**dep1 – Transcriptional regulatory protein dep1, Schizosaccharomyces pombe**

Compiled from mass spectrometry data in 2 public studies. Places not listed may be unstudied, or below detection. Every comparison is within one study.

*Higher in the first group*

• phosphate-free medium for 8 h vs before starvation — Schizosaccharomyces pombe whole-cell lysates — 1.3×
• phosphate-free medium for 12 h vs before starvation — Schizosaccharomyces pombe whole-cell lysates — 1.3×
• phosphate-free medium for 24 h vs before starvation — Schizosaccharomyces pombe whole-cell lysates — 1.4×

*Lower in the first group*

• phosphate starvation for 12 h vs phosphate-replete medium — culture medium of Schizosaccharomyces pombe cells grown in defined synthetic medium for 12 h — 3.3× (n=3)